## Mus musculus Fig4 Polyphosphoinositide phosphatase [Q91WF7]

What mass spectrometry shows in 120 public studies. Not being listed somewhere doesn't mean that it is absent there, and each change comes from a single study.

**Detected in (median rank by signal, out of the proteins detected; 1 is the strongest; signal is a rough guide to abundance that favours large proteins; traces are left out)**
- pluripotent stem cells — no. 1100 of 7000 (1 study)
- spleen T cells — no. 1300 of 3300 (1 study)
- spinal cord macrophages — no. 2200 of 8400 (1 study)
- mini-oocytes — no. 2200 of 6000 (1 study)
- activated CD4+ T cells — no. 1900 of 4600 (2 studies, 1900 to 2000)
- reticulocytes — no. 1600 of 2700 (1 study)
- bone marrow inflammatory monocytes — no. 2700 of 6700 (1 study)
- subcutaneous adipose tissue — no. 3200 of 8700 (1 study)
- late 2-cell embryo — no. 2500 of 5200 (2 studies, 2200 to 2700)
- late 1-cell embryo — no. 2500 of 5200 (2 studies, 2300 to 2600)
- visceral adipose tissue — no. 3200 of 8700 (1 study)
- full-grown oocytes — no. 2200 of 3800 (2 studies, 2100 to 2200)
- podocytes — no. 3000 of 7400 (1 study)
- cerebellum — no. 2700 of 5700 (2 studies, 2100 to 3200)
- MII oocytes — no. 2600 of 5200 (2 studies, 2500 to 2700)
- MIN6 cells — no. 3300 of 8300 (1 study)
- oocytes — no. 2300 of 3800 (2 studies, 1900 to 2600)
- MutuDC cells — no. 3200 of 6400 (1 study)
- cortical neurons — no. 3400 of 6900 (3 studies, 2700 to 4700)
- immortalized bone marrow-derived macrophages — no. 3300 of 6300 (1 study)
- naive CD4+ T cells — no. 2600 of 3800 (1 study)
- muscle — no. 2500 of 3500 (1 study)
- kidney — no. 4300 of 11000 (1 study)
- BV-2 cells — no. 3500 of 7100 (2 studies, 3200 to 3900)
- induced regulatory T cells — no. 2600 of 3800 (1 study)
- preosteoclasts — no. 3200 of 5600 (1 study)
- CGR8 cells — no. 3300 of 6000 (1 study)
- heart — no. 3100 of 5100 (2 studies, 2500 to 3700)
- blood progenitor cells — no. 3900 of 8300 (1 study)
- cerebral cortex — no. 3700 of 7000 (3 studies, 680 to 3900)
- T-cell blasts — no. 2800 of 4100 (1 study)
- hippocampal neurons — no. 3800 of 7300 (2 studies, 3600 to 4000)
- lung — no. 4000 of 8000 (4 studies, 2600 to 6000)
- Hepa 1-6 cells — no. 3900 of 7800 (1 study)
- embryonic stem cells — no. 3800 of 7200 (5 studies, 3100 to 5000)
- microglia — no. 3900 of 7400 (3 studies, 2400 to 4200)
- cancer-associated fibroblasts — no. 3300 of 5500 (1 study)
- IMG microglial cells — no. 4000 of 7700 (2 studies, 3500 to 4400)
- activated B cells — no. 4000 of 7800 (2 studies, 3100 to 4900)
- glomeruli — no. 4600 of 9700 (1 study)
- B cells — no. 3800 of 6800 (2 studies, 3800 to 3900)
- adipose tissue — no. 3800 of 6500 (1 study)
- cytotoxic T cells — no. 3900 of 6800 (2 studies, 3600 to 4200)
- gonadal white adipocytes — no. 4200 of 7600 (1 study)
- retina — no. 4100 of 7300 (1 study)
- gonadal adipose tissue — no. 3800 of 6400 (1 study)
- CD4+ T cells — no. 3600 of 5500 (2 studies, 3200 to 4000)
- bone marrow-derived macrophages — no. 3900 of 6400 (4 studies, 3800 to 4200)
- thoracic aorta — no. 4400 of 7900 (1 study)
- Th2 cells — no. 4100 of 7100 (1 study)
- brown adipose tissue — no. 4400 of 7900 (1 study)
- colon epithelial cells — no. 4300 of 7700 (1 study)
- mIMCD3 cells — no. 3600 of 5400 (1 study)
- AML cells — no. 3700 of 5600 (1 study)
- RAW264.7 cells — no. 4000 of 6200 (1 study)
- J774A.1 cells — no. 3900 of 5900 (1 study)
- N9 microglia — no. 4000 of 6300 (1 study)
- subcutaneous white adipose tissue — no. 4000 of 6100 (3 studies, 3700 to 4800)
- striatum — no. 4600 of 8300 (2 studies, 4100 to 5200)
- primary neurons — no. 4900 of 9200 (1 study)
- liver — no. 4300 of 7000 (11 studies, middle half 4100 to 4600)
- bone marrow — no. 4600 of 7600 (2 studies, 3800 to 5300)
- NSC-34 cells — no. 4200 of 6300 (1 study)
- CD8 T cells — no. 4400 of 7100 (2 studies, 3700 to 5100)
- pancreas — no. 4600 of 7400 (2 studies, 4500 to 4700)
- pancreatic islets — no. 4900 of 8500 (2 studies, 4600 to 5200)
- E0771 cells — no. 4200 of 6000 (1 study)
- cultured microglia — no. 4500 of 7000 (1 study)
- thalamus — no. 5100 of 8800 (1 study)
- epididymal white adipose tissue — no. 4500 of 6700 (2 studies, 4100 to 4800)
- splenic red pulp macrophages — no. 4400 of 6400 (1 study)
- brain — no. 4700 of 7500 (8 studies, middle half 3600 to 4900)
- embryonic fibroblasts — no. 4500 of 6800 (3 studies, 2000 to 5600)
- spleen — no. 5100 of 8200 (4 studies, 3800 to 5400)
- colon — no. 4700 of 7000 (2 studies, 2400 to 7000)
- kidney tubules — no. 4600 of 6600 (1 study)
- stomach — no. 4800 of 7100 (1 study)
- large intestine — no. 4900 of 7300 (1 study)
- thymus — no. 5100 of 7900 (2 studies, 4700 to 5500)
- anterior presomitic mesoderm — no. 5200 of 7800 (1 study)
- somites — no. 5200 of 7800 (1 study)
- hepatoma cells — no. 5600 of 8600 (1 study)
- posterior presomitic mesoderm — no. 5300 of 7800 (1 study)

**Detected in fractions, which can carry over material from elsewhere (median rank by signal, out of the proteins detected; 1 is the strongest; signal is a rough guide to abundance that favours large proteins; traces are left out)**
- pluripotent stem cells, chromatin — no. 1300 of 5600 (1 study)

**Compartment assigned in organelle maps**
- cytoplasm (UniProt gives endosome membrane) — liver

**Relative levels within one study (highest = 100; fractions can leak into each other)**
- BV-2 cells 100, cultured microglia 45, microglia 12

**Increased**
- postnatal day 5 vs day 2 — oocytes isolated from mouse ovaries — 1.9x (n=6)
- beta-cell Vps41 knockout vs floxed control — pancreatic islets of female mice — 1.7x (n=3)
- zygotene vs leptotene spermatocytes — sorted male germ cells from mouse testis — 1.8x (n=3)

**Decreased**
- CYLD-deficient vs wild-type, day 3 of reprogramming — mouse embryonic fibroblasts and early iPSC colonies during reprogramming with Yamanaka factors — 1.8x (n=3)
- CYLD-deficient vs wild-type, day 4 of reprogramming — mouse embryonic fibroblasts and early iPSC colonies during reprogramming with Yamanaka factors — 1.6x (n=3)
- serum/LIF steady state vs 2iL ground state — mouse E14Tg2a embryonic stem cells — quantified only in 2iL ground state (n=3)
- epiblast-like stem cells (72 h) vs 2iL ground state — mouse E14Tg2a embryonic stem cells — quantified only in 2iL ground state (n=3)
- 2iL to serum/LIF for 3 days vs 2iL — mouse E14Tg2a embryonic stem cells — quantified only in 2iL ground state (n=3)
- 2iL to serum/LIF for 7 days vs 2iL — mouse E14Tg2a embryonic stem cells — quantified only in 2iL ground state (n=3)
- IL-4 vs untreated — cultured primary mouse mast cells — quantified only in untreated (n=4)

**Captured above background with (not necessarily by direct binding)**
- FLAG-Eif4a2 PTC pull-down vs empty FLAG vector — anti-FLAG pull-downs from Eif4a2-knockout mouse embryonic stem cells — quantified only in Eif4a2 PTC (n=3)